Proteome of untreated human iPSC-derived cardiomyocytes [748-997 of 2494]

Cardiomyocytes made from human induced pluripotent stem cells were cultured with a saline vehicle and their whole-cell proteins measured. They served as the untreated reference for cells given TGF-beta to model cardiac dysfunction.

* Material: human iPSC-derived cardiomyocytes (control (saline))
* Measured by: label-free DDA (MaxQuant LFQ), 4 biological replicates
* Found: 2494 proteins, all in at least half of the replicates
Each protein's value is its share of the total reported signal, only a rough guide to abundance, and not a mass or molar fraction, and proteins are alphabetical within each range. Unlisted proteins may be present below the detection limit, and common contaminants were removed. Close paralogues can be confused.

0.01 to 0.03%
* AASS – Alpha-aminoadipic semialdehyde synthase, mitochondrial [Q9UDR5]
* ABHD11 – sn-1-specific diacylglycerol lipase ABHD11 [Q8NFV4]
* ACAT2 – Acetyl-CoA acetyltransferase, cytosolic [Q9BWD1]
* ACLY – ATP-citrate synthase [P53396]
* ACOT9 – Acyl-coenzyme A thioesterase 9, mitochondrial [Q9Y305]
* ACSL1 – Long-chain-fatty-acid--CoA ligase 1 [P33121]
* ACTR1B – Beta-centractin [P42025]
* ADSL – Adenylosuccinate lyase [P30566]
* AKAP8L – A-kinase anchor protein 8-like [Q9ULX6]
* ALDH6A1 – Methylmalonate-semialdehyde/malonate-semialdehyde dehydrogenase [acylating], mitochondrial [Q02252]
* ANXA4 – Annexin A4 [P09525]
* ANXA7 – Annexin A7 [P20073]
* APOO – MICOS complex subunit MIC26 [Q9BUR5]
* ARCN1 – Coatomer subunit delta [P48444]
* ARL3 – ADP-ribosylation factor-like protein 3 [P36405]
* ARPC3 – Actin-related protein 2/3 complex subunit 3 [O15145]
* ASPH – Aspartyl/asparaginyl beta-hydroxylase [Q12797]
* ATAD3A – ATPase family AAA domain-containing protein 3A [Q9NVI7]
* ATP6V1A – V-type proton ATPase catalytic subunit A [P38606]
* BLVRA – Biliverdin reductase A [P53004]
* BTF3 – Transcription factor BTF3 [P20290]
* BTF3L4 – Transcription factor BTF3 homolog 4 [Q96K17]
* CAPRIN1 – Caprin-1 [Q14444]
* CBX3 – Chromobox protein homolog 3 [Q13185]
* CCAR2 – Cell cycle and apoptosis regulator protein 2 [Q8N163]
* CCDC141 – Coiled-coil domain-containing protein 141 [Q6ZP82]
* CDC37 – Hsp90 co-chaperone Cdc37 [Q16543]
* CHCHD3 – MICOS complex subunit MIC19 [Q9NX63]
* CNN3 – Calponin-3 [Q15417]
* COPS5 – COP9 signalosome complex subunit 5 [Q92905]
* COPS6 – COP9 signalosome complex subunit 6 [Q7L5N1]
* COX7A2 – Cytochrome c oxidase subunit 7A2, mitochondrial [P14406]
* CPNE3 – Copine-3 [O75131]
* CPT2 – Carnitine O-palmitoyltransferase 2, mitochondrial [P23786]
* CRABP2 – Cellular retinoic acid-binding protein 2 [P29373]
* CTNND1 – Catenin delta-1 [O60716]
* CTSA – Lysosomal protective protein [P10619]
* DARS2 – Aspartate--tRNA ligase, mitochondrial [Q6PI48]
* DDX19A/DDX19B – ATP-dependent RNA helicase DDX19A [Q9NUU7]
* DYNLL1 – Dynein light chain 1, cytoplasmic [P63167]
* EFTUD2 – 116 kDa U5 small nuclear ribonucleoprotein component [Q15029]
* EHD4 – EH domain-containing protein 4 [Q9H223]
* EIF3D – Eukaryotic translation initiation factor 3 subunit D [O15371]
* EIF3E – Eukaryotic translation initiation factor 3 subunit E [P60228]
* EIF3F – Eukaryotic translation initiation factor 3 subunit F [O00303]
* EIF3L – Eukaryotic translation initiation factor 3 subunit L [Q9Y262]
* EIF4H – Eukaryotic translation initiation factor 4H [Q15056]
* EIF5B – Eukaryotic translation initiation factor 5B [O60841]
* EPM2AIP1 – EPM2A-interacting protein 1 [Q7L775]
* ESYT1 – Extended synaptotagmin-1 [Q9BSJ8]
* EWSR1 – RNA-binding protein EWS [Q01844]
* FAHD2A/FAHD2B – Oxaloacetate tautomerase FAHD2A, mitochondrial [Q96GK7]
* FARSA – Phenylalanine--tRNA ligase alpha subunit [Q9Y285]
* FDPS – Farnesyl pyrophosphate synthase [P14324]
* FKBP10 – Peptidyl-prolyl cis-trans isomerase FKBP10 [Q96AY3]
* FKBP4 – Peptidyl-prolyl cis-trans isomerase FKBP4 [Q02790]
* G3BP2 – Ras GTPase-activating protein-binding protein 2 [Q9UN86]
* GAMT – Guanidinoacetate N-methyltransferase [Q14353]
* GART – Trifunctional purine biosynthetic protein adenosine-3 [P22102]
* GET3 – ATPase GET3 [O43681]
* GFPT1 – Glutamine--fructose-6-phosphate aminotransferase [isomerizing] 1 [Q06210]
* GLB1 – Beta-galactosidase [P16278]
* GNPDA1 – Glucosamine-6-phosphate deaminase 1 [P46926]
* GNS – N-acetylglucosamine-6-sulfatase [P15586]
* HIBADH – 3-hydroxyisobutyrate dehydrogenase, mitochondrial [P31937]
* HIGD1A – HIG1 domain family member 1A, mitochondrial [Q9Y241]
* HNRNPA0 – Heterogeneous nuclear ribonucleoprotein A0 [Q13151]
* HNRNPUL2 – Heterogeneous nuclear ribonucleoprotein U-like protein 2 [Q1KMD3]
* HSP90AB2P – Putative heat shock protein HSP 90-beta 2 [Q58FF8]
* ILK – Scaffold protein ILK [Q13418]
* IMPDH2 – Inosine-5'-monophosphate dehydrogenase 2 [P12268]
* IPO7 – Importin-7 [O95373]
* KCTD12 – BTB/POZ domain-containing protein KCTD12 [Q96CX2]
* KGD4 – Alpha-ketoglutarate dehydrogenase component 4 [P82909]
* KRT19 – Keratin, type I cytoskeletal 19 [P08727]
* LETM1 – Mitochondrial proton/calcium exchanger protein [O95202]
* LMOD2 – Leiomodin-2 [Q6P5Q4]
* LPP – Lipoma-preferred partner [Q93052]
* MAT2A – S-adenosylmethionine synthase isoform type-2 [P31153]
* MCCC1 – Methylcrotonoyl-CoA carboxylase subunit alpha, mitochondrial [Q96RQ3]
* MCCC2 – Methylcrotonoyl-CoA carboxylase beta chain, mitochondrial [Q9HCC0]
* MFN2 – Mitofusin-2 [O95140]
* MLIP – Muscular LMNA-interacting protein [E9PCK9]
* MPI – Mannose-6-phosphate isomerase [P34949]
* MRPS22 – Small ribosomal subunit protein mS22 [P82650]
* MVP – Major vault protein [Q14764]
* MYADM – Myeloid-associated differentiation marker [Q96S97]
* MYLK3 – Myosin light chain kinase 3 [Q32MK0]
* NAGK – N-acetyl-D-glucosamine kinase [Q9UJ70]
* NAXE – NAD(P)H-hydrate epimerase [Q8NCW5]
* NCKAP1 – Nck-associated protein 1 [Q9Y2A7]
* NDRG2 – Protein NDRG2 [Q9UN36]
* NDUFA11 – NADH dehydrogenase [ubiquinone] 1 alpha subcomplex subunit 11 [Q86Y39]
* NDUFA6 – NADH dehydrogenase [ubiquinone] 1 alpha subcomplex subunit 6 [P56556]
* NDUFB4 – NADH dehydrogenase [ubiquinone] 1 beta subcomplex subunit 4 [O95168]
* NDUFS8 – NADH dehydrogenase [ubiquinone] iron-sulfur protein 8, mitochondrial [O00217]
* NDUFV2 – NADH dehydrogenase [ubiquinone] flavoprotein 2, mitochondrial [P19404]
* NIT2 – Omega-amidase NIT2 [Q9NQR4]
* NOP56 – Nucleolar protein 56 [O00567]
* NOP58 – Nucleolar protein 58 [Q9Y2X3]
* OLA1 – Obg-like ATPase 1 [Q9NTK5]
* PAK2 – Serine/threonine-protein kinase PAK 2 [Q13177]
* PCBD1 – Pterin-4-alpha-carbinolamine dehydratase [P61457]
* PDHX – Pyruvate dehydrogenase protein X component, mitochondrial [O00330]
* PFAS – Phosphoribosylformylglycinamidine synthase [O15067]
* PGRMC2 – Membrane-associated progesterone receptor component 2 [O15173]
* PIN1 – Peptidyl-prolyl cis-trans isomerase NIMA-interacting 1 [Q13526]
* PMPCA – Mitochondrial-processing peptidase subunit alpha [Q10713]
* PPP1CB – Serine/threonine-protein phosphatase PP1-beta catalytic subunit [P62140]
* PPP1R12B – Protein phosphatase 1 regulatory subunit 12B [O60237]
* PPP1R7 – Protein phosphatase 1 regulatory subunit 7 [Q15435]
* PPP2R2A – Serine/threonine-protein phosphatase 2A 55 kDa regulatory subunit B alpha isoform [P63151]
* PRKAR2A – cAMP-dependent protein kinase type II-alpha regulatory subunit [P13861]
* PRPF8 – Pre-mRNA-processing-splicing factor 8 [Q6P2Q9]
* PSMA3 – Proteasome subunit alpha type-3 [P25788]
* PSMB7 – Proteasome subunit beta type-7 [Q99436]
* PSMD8 – 26S proteasome non-ATPase regulatory subunit 8 [P48556]
* PUF60 – 60 kDa poly(U)-binding-splicing factor [E9PQ56]
* QDPR – Dihydropteridine reductase [P09417]
* RAB1B/RAB1C – Ras-related protein Rab-1B [Q9H0U4]
* RAB5C – Ras-related protein Rab-5C [P51148]
* RAI14 – Ankycorbin [Q9P0K7]
* RALY – RNA-binding protein Raly [Q9UKM9]
* RAP1B/RAP1BL – Ras-related protein Rap-1b [P61224]
* RHOA – Transforming protein RhoA [P61586]
* RPL19 – Large ribosomal subunit protein eL19 [P84098]
* RPL26L1/RPL26 – Ribosomal protein uL24-like [Q9UNX3]
* RPL35 – Large ribosomal subunit protein uL29 [P42766]
* RPL35A – Large ribosomal subunit protein eL33 [P18077]
* RPL36 – Large ribosomal subunit protein eL36 [Q9Y3U8]
* RPS11 – Small ribosomal subunit protein uS17 [P62280]
* RPS15 – Small ribosomal subunit protein uS19 [P62841]
* RSU1 – Ras suppressor protein 1 [Q15404]
* RTRAF – RNA transcription, translation and transport factor protein [Q9Y224]
* RYR2 – Ryanodine receptor 2 [Q92736]
* SAR1A – Small COPII coat GTPase SAR1A [Q9NR31]
* SCARB2 – Lysosome membrane protein 2 [Q14108]
* SEC13 – Protein SEC13 homolog [P55735]
* SEPTIN6 – Septin-6 [Q14141]
* SLC25A13 – Electrogenic aspartate/glutamate antiporter SLC25A13, mitochondrial [Q9UJS0]
* SLC25A24 – Mitochondrial adenyl nucleotide antiporter SLC25A24 [Q6NUK1]
* SLC3A2 – Amino acid transporter heavy chain SLC3A2 [P08195]
* SLIRP – SRA stem-loop-interacting RNA-binding protein, mitochondrial [Q9GZT3]
* SNTA1 – Alpha-1-syntrophin [Q13424]
* SNX6 – Sorting nexin-6 [Q9UNH7]
* SORD – Sorbitol dehydrogenase [Q00796]
* SRP9 – Signal recognition particle 9 kDa protein [P49458]
* SRSF2 – Serine/arginine-rich splicing factor 2 [Q01130]
* SRSF7 – Serine/arginine-rich splicing factor 7 [Q16629]
* STK39 – STE20/SPS1-related proline-alanine-rich protein kinase [Q9UEW8]
* STRN – Striatin [O43815]
* TIMM44 – Mitochondrial import inner membrane translocase subunit TIM44 [O43615]
* TJP1 – Tight junction protein 1 [Q07157]
* TNNI3 – Troponin I, cardiac muscle [P19429]
* TNPO1 – Transportin-1 [Q92973]
* TOMM70 – Mitochondrial import receptor subunit TOM70 [O94826]
* TOP2B – DNA topoisomerase 2-beta [Q02880]
* TPD52L2 – Tumor protein D54 [O43399]
* TPP2 – Tripeptidyl-peptidase 2 [P29144]
* TRA2B – Transformer-2 protein homolog beta [P62995]
* TRIM55 – Tripartite motif-containing protein 55 [Q9BYV6]
* TSN – Translin [Q15631]
* TUBB3 – Tubulin beta-3 chain [Q13509]
* TXN – Thioredoxin [P10599]
* TXNDC5 – Thioredoxin domain-containing protein 5 [Q8NBS9]
* UBAP2L – Ubiquitin-associated protein 2-like [Q14157]
* UCHL1 – Ubiquitin carboxyl-terminal hydrolase isozyme L1 [P09936]
* UQCR10 – Cytochrome b-c1 complex subunit 9 [Q9UDW1]
* UQCRQ – Cytochrome b-c1 complex subunit 8 [O14949]
* UTRN – Utrophin [P46939]
* VPS26A – Vacuolar protein sorting-associated protein 26A [O75436]
* ZYX – Zyxin [Q15942]

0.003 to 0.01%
* ABCE1 – ATP-binding cassette sub-family E member 1 [P61221]
* ACADSB – Short/branched chain specific acyl-CoA dehydrogenase, mitochondrial [P45954]
* ADD3 – Gamma-adducin [Q9UEY8]
* AKAP12 – A-kinase anchor protein 12 [Q02952]
* ANK2 – Ankyrin-2 [Q01484]
* AP2A2 – AP-2 complex subunit alpha-2 [O94973]
* AP2M1 – AP-2 complex subunit mu [Q96CW1]
* BAX – Apoptosis regulator BAX [Q07812]
* BCAP31 – B-cell receptor-associated protein 31 [P51572]
* BCAT2 – Branched-chain-amino-acid aminotransferase, mitochondrial [O15382]
* BDH2 – Dehydrogenase/reductase SDR family member 6 [Q9BUT1]
* BLMH – Bleomycin hydrolase [Q13867]
* BZW2 – eIF5-mimic protein 1 [Q9Y6E2]
* CAND2 – Cullin-associated NEDD8-dissociated protein 2 [O75155]
* CDC42 – Cell division control protein 42 homolog [P60953]
* CIAPIN1 – Anamorsin [Q6FI81]
* CKAP5 – Cytoskeleton-associated protein 5 [Q14008]
* COPS2 – COP9 signalosome complex subunit 2 [P61201]
* CORO1C – Coronin-1C [Q9ULV4]
* CSDE1 – Cold shock domain-containing protein E1 [O75534]
* CTPS2 – CTP synthase 2 [Q9NRF8]
* CTSC – Dipeptidyl peptidase 1 [P53634]
* DAZAP1 – DAZ-associated protein 1 [Q96EP5]
* DDX6 – Probable ATP-dependent RNA helicase DDX6 [P26196]
* DPYSL4 – Dihydropyrimidinase-related protein 4 [O14531]
* DYNC1LI1 – Cytoplasmic dynein 1 light intermediate chain 1 [Q9Y6G9]
* ECI2 – Enoyl-CoA delta isomerase 2 [O75521]
* EIF3G – Eukaryotic translation initiation factor 3 subunit G [O75821]
* EIF3I – Eukaryotic translation initiation factor 3 subunit I [Q13347]
* EIF3M – Eukaryotic translation initiation factor 3 subunit M [Q7L2H7]
* EPPK1 – Epiplakin [P58107]
* ERLIN2 – Erlin-2 [O94905]
* ERP44 – Endoplasmic reticulum resident protein 44 [Q9BS26]
* ETF1 – Eukaryotic peptide chain release factor subunit 1 [P62495]
* FHL1 – Four and a half LIM domains protein 1 [Q13642]
* G3BP1 – Ras GTPase-activating protein-binding protein 1 [Q13283]
* GAA – Lysosomal alpha-glucosidase [P10253]
* GALE – UDP-glucose 4-epimerase [Q14376]
* GLO1 – Lactoylglutathione lyase [Q04760]
* HIBCH – 3-hydroxyisobutyryl-CoA hydrolase, mitochondrial [Q6NVY1]
* HSD17B12 – Very-long-chain 3-oxoacyl-CoA reductase [Q53GQ0]
* ISOC2 – Isochorismatase domain-containing protein 2 [Q96AB3]
* KHDRBS1 – KH domain-containing, RNA-binding, signal transduction-associated protein 1 [Q07666]
* METAP1 – Methionine aminopeptidase 1 [P53582]
* MLEC – Malectin [Q14165]
* MRPS27 – Small ribosomal subunit protein mS27 [Q92552]
* NAE1 – NEDD8-activating enzyme E1 regulatory subunit [Q13564]
* NAV1 – Neuron navigator 1 [Q8NEY1]
* NDUFA12 – NADH dehydrogenase [ubiquinone] 1 alpha subcomplex subunit 12 [Q9UI09]
* NPC2 – NPC intracellular cholesterol transporter 2 [P61916]
* NRBP1 – Nuclear receptor-binding protein [Q9UHY1]
* NSDHL – Sterol-4-alpha-carboxylate 3-dehydrogenase, decarboxylating [Q15738]
* NSF – Vesicle-fusing ATPase [P46459]
* NUDT21 – Cleavage and polyadenylation specificity factor subunit 5 [O43809]
* NUDT4 – Diphosphoinositol polyphosphate phosphohydrolase 2 [Q9NZJ9]
* OPLAH – 5-oxoprolinase [O14841]
* PARVA – Alpha-parvin [Q9NVD7]
* PDCD5 – Programmed cell death protein 5 [O14737]
* PITPNA – Phosphatidylinositol transfer protein alpha isoform [Q00169]
* PLD3 – 5'-3' exonuclease PLD3 [Q8IV08]
* PMPCB – Mitochondrial-processing peptidase subunit beta [O75439]
* PPA2 – Inorganic pyrophosphatase 2, mitochondrial [Q9H2U2]
* PPP5C – Serine/threonine-protein phosphatase 5 [P53041]
* PSMD5 – 26S proteasome non-ATPase regulatory subunit 5 [Q16401]
* PSME1 – Proteasome activator complex subunit 1 [Q06323]
* PTCD3 – Small ribosomal subunit protein mS39 [Q96EY7]
* PUDP – Pseudouridine-5'-phosphatase [Q08623]
* QKI – KH domain-containing RNA-binding protein QKI [Q96PU8]
* RAB14 – Ras-related protein Rab-14 [P61106]
* RABEP1 – Rab GTPase-binding effector protein 1 [Q15276]
* RAC1 – Ras-related C3 botulinum toxin substrate 1 [P63000]
* SH3GLB1 – Endophilin-B1 [Q9Y371]
* SNRPA – U1 small nuclear ribonucleoprotein A [P09012]
* SNRPN/SNRPB – Small nuclear ribonucleoprotein-associated protein N [P63162]
* SNX2 – Sorting nexin-2 [O60749]
* TFG – Protein TFG [Q92734]
* THAP4 – Peroxynitrite isomerase THAP4 [Q8WY91]
* VAPA – Vesicle-associated membrane protein-associated protein A [Q9P0L0]